# TCEB1 – Elongin-C, Gallus gallus

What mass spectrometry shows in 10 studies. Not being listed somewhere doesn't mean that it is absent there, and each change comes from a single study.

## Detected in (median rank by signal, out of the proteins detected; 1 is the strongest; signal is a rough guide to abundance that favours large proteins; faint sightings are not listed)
chondrogenic micromass culture [#1100 of 5900 (1 study)]
embryonic fibroblasts [#700 of 2300 (1 study)]
breast muscle [#580 of 1300 (1 study)]
brain [#1300 of 6300 (1 study)]
bursa of Fabricius (Gallus gallus with Reticuloendotheliosis virus) [#1300 of 5600 (1 study)]
DT40 cells [#1300 of 5100 (2 studies, 1100 to 1500)]
liver [#1600 of 5300 (1 study)]
midbrain [#1800 of 5800 (1 study)]

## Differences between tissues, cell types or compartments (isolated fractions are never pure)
Gallus gallus embryo cells | migrasomes (trypsin) vs cell body | 1.5x higher (n=2)